NCU08421, Small-subunit processome Utp12 domain-containing protein in Neurospora crassa [Q7SBY7]

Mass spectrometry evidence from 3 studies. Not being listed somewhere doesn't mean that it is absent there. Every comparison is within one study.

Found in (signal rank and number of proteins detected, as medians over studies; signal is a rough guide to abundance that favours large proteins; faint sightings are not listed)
- conidia  #1600 of 3600 (1 study)
- mycelium  #1600 of 3600 (1 study)
- cultured cells  #1900 of 3200 (2 studies, 1700 to 2000)